**Proteins in the vesicle-depleted supernatant of Toxoplasma gondii tachyzoite secretions (1 to 254 of 509)**

Excretory/secretory material from Toxoplasma gondii tachyzoites harvested from infected mice was cleared of ectosomes and exosomes. The supernatant left behind holds the soluble, non-vesicular released proteins. Only parasite proteins were searched for.

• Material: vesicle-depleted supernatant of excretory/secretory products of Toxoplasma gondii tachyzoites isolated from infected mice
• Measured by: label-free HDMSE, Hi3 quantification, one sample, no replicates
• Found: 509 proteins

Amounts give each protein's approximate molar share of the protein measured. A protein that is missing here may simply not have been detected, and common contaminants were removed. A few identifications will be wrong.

Glucose-6-phosphate 1-dehydrogenase (TGGT1_294200): 2.3%; Actin (TGGT1_411760): 2.1%; SAG-related sequence SRS29B (TGGT1_233460): 2.1%; Heat shock protein HSP70 (TGGT1_273760): 1.8%; Microneme protein MIC2 (TGGT1_201780): 1.8%; phosphopyruvate hydratase (TGGT1_268850): 1.5%; Protein disulfide-isomerase (TGGT1_211680): 1.4%; Histone H3 (TGGT1_261240): 1.3%; Glyceraldehyde-3-phosphate dehydrogenase (TGGT1_289690): 1.2%; Peptidyl-prolyl cis-trans isomerase (TGGT1_221210): 1.2%; Actin ACT1 (TGGT1_209030): 1.1%; Putative transmembrane protein (TGGT1_410360): 1.1%; Uncharacterized protein (TGGT1_215220): 1.1%; Dense granule protein GRA1 (TGGT1_270250): 1%; Histone H4 (TGGT1_239260): 1%; Mitochondrial association factor 1 (TGGT1_220950): 1%; 14-3-3 protein (TGGT1_263090): 1%; L-lactate dehydrogenase (TGGT1_232350): 1%.
MIC2-associated protein M2AP (TGGT1_214940): 0.95%; poly(ADP-ribose) glycohydrolase (TGGT1_280380): 0.94%; TGGT1_257030: 0.93%; Dense granule protein GRA7 (TGGT1_203310): 0.92%; Heat shock protein HSP90 (TGGT1_288380): 0.91%; Rhoptry protein ROP9 (TGGT1_243730): 0.89%; Dense granule protein GRA6 (TGGT1_275440): 0.87%; Toxofilin (TGGT1_214080): 0.86%; Uncharacterized protein (TGGT1_234380): 0.86%; Tryptophan--tRNA ligase, cytoplasmic (TGGT1_288360): 0.86%; Uncharacterized protein (TGGT1_237880): 0.85%; Chaperonin protein BiP (TGGT1_311720): 0.84%; Fructose-bisphosphate aldolase (TGGT1_236040): 0.83%; Putative heat shock protein 90 (TGGT1_244560): 0.8%; Putative transmembrane protein (TGGT1_410370): 0.79%; Transmembrane protein (TGGT1_215980): 0.79%; Elongation factor 1-alpha (TGGT1_286420A): 0.79%; Apical membrane antigen AMA1 (TGGT1_255260): 0.77%.
TGGT1_218590: 0.74%; Microneme protein MIC1 (TGGT1_291890): 0.73%; SAG-related sequence SRS57 (TGGT1_308020): 0.71%; Rhoptry kinase family protein ROP40 (Incomplete catalytic triad) (TGGT1_291960): 0.7%; Microneme protein MIC4 (TGGT1_208030): 0.68%; SAG-related sequence SRS34A (TGGT1_271050): 0.67%; Eukaryotic translation initiation factor 5A (TGGT1_251810): 0.65%; Serpin (Serine proteinase inhibitor) superfamily protein (TGGT1_246130): 0.63%; Nudix-type motif 9 isoform a family protein (TGGT1_247220): 0.6%; Triosephosphate isomerase (TGGT1_225930): 0.59%; Thioredoxin domain-containing protein (TGGT1_269950): 0.58%; Perforin-like protein PLP1 (TGGT1_204130): 0.58%; Putative alkyl hydroperoxide reductase/ Thiol specific antioxidant/ Mal allergen (TGGT1_217890): 0.57%; Putative aminopeptidase n (TGGT1_224460): 0.56%; peptidylprolyl isomerase (TGGT1_205700): 0.56%; 60S acidic ribosomal protein P0 (TGGT1_218410): 0.55%; Histone H2A (TGGT1_300200): 0.55%; Ribosomal protein RPP1 (TGGT1_260260): 0.52%.
Rhoptry protein ROP8 (TGGT1_363030): 0.51%; RNA recognition motif-containing protein (TGGT1_262620): 0.49%; Kelch motif protein (TGGT1_319340): 0.49%; Nicotinate phosphoribosyltransferase (TGGT1_208530): 0.48%; Dense granule protein GRA12 (TGGT1_288650): 0.48%; Heat shock protein HSP60 (TGGT1_247550): 0.47%; Putative peroxiredoxin 6 (TGGT1_309210): 0.46%; Dense granule protein GRA3 (TGGT1_227280): 0.45%; SAG-related sequence SRS52A (TGGT1_315320): 0.43%; Inner membrane complex protein IMC2A (TGGT1_228170): 0.42%; Profilin (TGGT1_293690): 0.42%; Transmembrane protein (TGGT1_269690): 0.42%; Uncharacterized protein (TGGT1_243930): 0.41%; Cell division protein CDC48CY (TGGT1_273090): 0.4%; Phosphoglycerate mutase (TGGT1_297060): 0.4%; Microneme protein MIC10 (TGGT1_250710): 0.4%; Actin depolymerizing factor ADF (TGGT1_220400): 0.39%; Putative ubiquitin conjugating enzyme E2 (TGGT1_310040): 0.39%.
Dihydrolipoyl dehydrogenase (TGGT1_206470): 0.38%; Dense granule protein GRA2 (TGGT1_227620): 0.38%; TGGT1_258560: 0.38%; Putative translation elongation factor 2 family protein (TGGT1_205470): 0.36%; Pyrophosphate--fructose 6-phosphate 1-phosphotransferase (TGGT1_226960): 0.35%; Toxolysin TLN4 (TGGT1_206510): 0.35%; Microneme protein MIC6 (TGGT1_218520): 0.34%; Histidine acid phosphatase superfamily protein (TGGT1_308950): 0.34%; Dihydrolipoamide acetyltransferase component of pyruvate dehydrogenase complex (TGGT1_319920): 0.34%; Putative activating signal cointegrator 1 complex subunit 3 family 1 ASCC3L1 (TGGT1_223390): 0.33%; protein-serine/threonine phosphatase (TGGT1_270320): 0.32%; DJ-1 family protein (TGGT1_214290): 0.32%; Phosphoglycerate kinase (TGGT1_318230): 0.32%; Transmembrane protein (TGGT1_220240): 0.31%; Ribosomal protein RPP2 (TGGT1_309810): 0.31%; Superoxide dismutase (TGGT1_316310): 0.3%; Thioredoxin (TGGT1_293870): 0.29%; Nucleoside diphosphate kinase (TGGT1_295350): 0.29%.
GTP-binding nuclear protein (TGGT1_248340): 0.29%; Phosphorylase family protein (TGGT1_310640): 0.29%; aconitate hydratase (TGGT1_226730): 0.29%; Microneme protein MIC17A (TGGT1_200250): 0.28%; L-lactate dehydrogenase (TGGT1_318430): 0.28%; Tubulin beta chain (TGGT1_221620): 0.28%; Tubulin beta chain (TGGT1_266960): 0.28%; isocitrate dehydrogenase (NADP(+)) (TGGT1_313140): 0.28%; Rhoptry protein ROP4 (TGGT1_295125): 0.27%; Dense granule protein GRA8 (TGGT1_254720): 0.26%; Transmembrane protein (TGGT1_279100): 0.26%; transaldolase (TGGT1_229360): 0.26%; Sporozoite protein with an altered thrombospondin repeat SPATR (TGGT1_293900): 0.25%; Transmembrane protein (TGGT1_219810): 0.25%; SAG-related sequence SRS29A (TGGT1_233450): 0.24%; Ribosomal protein RPL23A (TGGT1_238010): 0.24%; Dense granule protein GRA14 (TGGT1_239740): 0.24%; Dense granule protein GRA4 (TGGT1_310780): 0.24%.
Uncharacterized protein (TGGT1_211030): 0.23%; Serine hydroxymethyltransferase (TGGT1_234190): 0.23%; Putative thioredoxin (TGGT1_209950): 0.23%; Peroxiredoxin PRX3 (TGGT1_230410): 0.23%; Protein kinase domain-containing protein (TGGT1_321650): 0.22%; CRAL/TRIO domain-containing protein (TGGT1_254390): 0.22%; Calcium-dependent protein kinase 1 (TGGT1_206590): 0.21%; RNA recognition motif-containing protein (TGGT1_291930): 0.21%; Microneme protein MIC11 (TGGT1_204530): 0.21%; Phosphotransferase enzyme family protein (TGGT1_320630): 0.21%; cAMP-dependent protein kinase regulatory subunit (TGGT1_242070): 0.21%; Small ribosomal subunit protein uS2 (TGGT1_266060): 0.21%; Rhoptry protein ROP1 (TGGT1_309590): 0.21%; Glucose-6-phosphate 1-dehydrogenase (TGGT1_278830): 0.21%; Transmembrane protein (TGGT1_203600): 0.21%; Putative omega secalin (TGGT1_231960): 0.21%; H(+)-transporting two-sector ATPase (TGGT1_256970): 0.21%; Histone H2B (TGGT1_251870): 0.2%.
H/ACA ribonucleoprotein complex subunit 2 (TGGT1_236580): 0.2%; Chromatin target of PRMT1 protein C-terminal domain-containing protein (TGGT1_297430): 0.2%; Inhibitor of cysteine protease 1 (TGGT1_257380): 0.2%; Bifunctional dihydrofolate reductase-thymidylate synthase (TGGT1_249180): 0.19%; Dense granule protein GRA9 (TGGT1_251540): 0.19%; NAD/NADP octopine/nopaline dehydrogenase, alpha-helical domain-containing protein (TGGT1_290200): 0.19%; serine--tRNA ligase (TGGT1_251690): 0.19%; Transmembrane protein (TGGT1_247440): 0.19%; Protease inhibitor PI2 (TGGT1_208450): 0.19%; Putative nucleosome assembly protein (NAP) (TGGT1_288630): 0.18%; Rhoptry protein ROP15 (TGGT1_211290): 0.18%; Proteasome subunit beta (TGGT1_280710): 0.18%; phosphoserine transaminase (TGGT1_218780): 0.18%; Importin subunit alpha (TGGT1_252290): 0.18%; Dense granule protein DG32 (TGGT1_297880): 0.17%; Rhoptry protein ROP12 (TGGT1_203990): 0.17%; Heat shock protein (TGGT1_251780): 0.17%; Rhoptry protein ROP5 (TGGT1_308090): 0.17%.
HTH La-type RNA-binding domain-containing protein (TGGT1_268950): 0.17%; Proteasome beta subunit (TGGT1_314090): 0.17%; Transketolase (TGGT1_318310): 0.17%; Putative Hit family protein involved in cell-cycle regulation (TGGT1_243580): 0.17%; non-specific serine/threonine protein kinase (TGGT1_262730): 0.16%; DnaK family protein (TGGT1_219310): 0.16%; Guanine nucleotide-binding protein (TGGT1_216880): 0.16%; TGGT1_284602: 0.16%; TGGT1_270240: 0.15%; Ribosomal-ubiquitin protein RPL40 (TGGT1_289750): 0.15%; Peptidase M16 inactive domain-containing protein (TGGT1_227948): 0.15%; Uncharacterized protein (TGGT1_213050): 0.15%; Microneme protein MIC5 (TGGT1_277080): 0.15%; TGGT1_222870: 0.15%; Calcium-dependent protein kinase 1 (TGGT1_305860): 0.15%; Putative splicing factor 3b, subunit 3 (TGGT1_230960): 0.15%; Chaperonin GroS protein (TGGT1_273960): 0.15%; protein disulfide-isomerase (TGGT1_249270): 0.15%.
Acetyl-coenzyme A synthetase (TGGT1_266640): 0.14%; Alanine--tRNA ligase (TGGT1_219540): 0.14%; S15 sporozoite-expressed protein (TGGT1_216650): 0.14%; Putative transmembrane protein (TGGT1_411470): 0.14%; NAC domain-containing protein (TGGT1_205558): 0.14%; RNA recognition motif-containing protein (TGGT1_236540): 0.14%; Catalase (TGGT1_232250): 0.14%; Putative aminopeptidase N (TGGT1_224350A): 0.13%; TGGT1_265650: 0.13%; Putative proteasome subunit beta type 1 (TGGT1_290005): 0.13%; Heat shock protein (TGGT1_324600): 0.13%; Vacuolar proton pump subunit B (TGGT1_219800): 0.13%; Lysine decarboxylase family protein (TGGT1_236570): 0.13%; Putative nucleolar protein 5 (TGGT1_205510): 0.13%; Tubulin alpha chain (TGGT1_316400B): 0.13%; Serine-threonine phosophatase 2C (PP2C) (TGGT1_231850): 0.13%; 40S ribosomal protein S3 (TGGT1_232300): 0.13%; asparagine--tRNA ligase (TGGT1_270510): 0.13%.
TGGT1_209630: 0.13%; RNA helicase (TGGT1_250770): 0.13%; Alveolin domain containing intermediate filament IMC3 (TGGT1_216000): 0.12%; Myosin A (TGGT1_235470): 0.12%; Proteasome subunit alpha type (TGGT1_239500): 0.12%; TGGT1_224600: 0.12%; glutamate dehydrogenase (NADP(+)) (TGGT1_293180): 0.12%; Uncharacterized protein (TGGT1_250820): 0.12%; Putative lanp (TGGT1_271810): 0.12%; Transmembrane protein (TGGT1_226380): 0.12%; GDA1/CD39 (Nucleoside phosphatase) family protein (TGGT1_277720): 0.12%; phosphoenolpyruvate carboxykinase (ATP) (TGGT1_289650): 0.12%; Ankyrin repeat-containing protein (TGGT1_261710): 0.12%; SAG-related sequence SRS25 (TGGT1_213280): 0.12%; Uncharacterized protein (TGGT1_283540): 0.12%; Putative chaperonin cpn60 (TGGT1_240600): 0.12%; RNA recognition motif-containing protein (TGGT1_264610): 0.12%; Putative eukaryotic initiation factor-4E (TGGT1_223410): 0.11%.
Transmembrane protein (TGGT1_258870B): 0.11%; Uncharacterized protein (TGGT1_240060): 0.11%; D-3-phosphoglycerate dehydrogenase (TGGT1_239820): 0.11%; Immune mapped protein 2 N-terminal domain-containing protein (TGGT1_255420): 0.11%; Ribosomal protein (TGGT1_215470): 0.11%; Rhoptry protein ROP7 (TGGT1_295110): 0.11%; 20 kDa chaperonin, chloroplastic (TGGT1_263530): 0.11%; protein-serine/threonine phosphatase (TGGT1_282055): 0.11%; Calmodulin (TGGT1_269442): 0.11%; Pyruvate kinase (TGGT1_256760): 0.11%; Prenylcysteine lyase domain-containing protein (TGGT1_248990): 0.11%; Domain K-type RNA binding proteins family protein (TGGT1_235930): 0.11%; Uncharacterized protein (TGGT1_249970): 0.11%; Transmembrane protein (TGGT1_204340): 0.11%; Rhoptry kinase family protein ROP26 (Incomplete catalytic triad) (TGGT1_211260): 0.11%; peptidylprolyl isomerase (TGGT1_283850): 0.11%; Immune mapped protein 2 N-terminal domain-containing protein (TGGT1_232280): 0.11%; Ribosomal protein RPL12 (TGGT1_254440): 0.11%.
Uncharacterized protein (TGGT1_263850): 0.11%; IMC-associated protein 1 (TGGT1_283510): 0.1%; Small nuclear ribonucleoprotein E (TGGT1_275750): 0.1%; Ribosomal protein RPS28 (TGGT1_209290): 0.1%; Transmembrane protein (TGGT1_289380): 0.1%; Ribosomal protein RPL8 (TGGT1_204020): 0.1%; 40S ribosomal protein S12 (TGGT1_205340): 0.1%; EF-1 guanine nucleotide exchange domain-containing protein (TGGT1_226410): 0.1%; SAG-related sequence SRS67 (TGGT1_226860): 0.099%; Ribosomal protein RPS14 (TGGT1_263700): 0.099%; GMP synthase [glutamine-hydrolyzing] (TGGT1_230450): 0.099%; Putative cytochrome c (TGGT1_219750): 0.098%; Uncharacterized protein (TGGT1_289540): 0.098%; Chitinase-like protein CLP1 (TGGT1_293770): 0.097%; Uncharacterized protein (TGGT1_211460): 0.096%; RNA helicase (TGGT1_216860): 0.096%; Uncharacterized protein (TGGT1_314260): 0.096%; Uncharacterized protein (TGGT1_275650): 0.095%.
Nucleosome assembly protein (Nap) protein (TGGT1_244110): 0.095%; proteasome endopeptidase complex (TGGT1_223590): 0.093%; Fructose-bisphosphate aldolase (TGGT1_236050): 0.093%; Hypoxanthine phosphoribosyltransferase (TGGT1_200320): 0.093%; Putative histamine-releasing factor (TGGT1_251680): 0.093%; dTMP kinase (TGGT1_306970): 0.092%; Glucose-6-phosphate isomerase (TGGT1_283780): 0.092%; Transmembrane protein (TGGT1_201180A): 0.091%; Peptidyl-prolyl cis-trans isomerase (TGGT1_230520): 0.089%; Putative vacuolar atp synthase subunit e (TGGT1_305290): 0.088%; Uncharacterized protein (TGGT1_279380): 0.088%; Uncharacterized protein (TGGT1_316250): 0.086%; T-complex protein 1 subunit eta (TGGT1_297500): 0.086%; Putative small nuclear ribonucleoprotein polypeptide A (TGGT1_229210): 0.084%; Mitotic checkpoint protein, BUB3 family protein (TGGT1_245470): 0.084%; glutamine--tRNA ligase (TGGT1_217460): 0.084%; RNA recognition motif-containing protein (TGGT1_265530): 0.082%; Sm protein B (TGGT1_300280): 0.082%.
Uncharacterized protein (TGGT1_309760): 0.08%; Clathrin heavy chain (TGGT1_290950): 0.08%.

Microneme proteins are prominent, among them the adhesin MIC2 with its partner M2AP, MIC1, MIC4, AMA1 and the perforin-like protein PLP1. Chaperones of the cytosol and secretory pathway (HSP70, HSP90, protein disulfide-isomerase, BiP) and glycolytic enzymes are also abundant. The data come from a single preparation.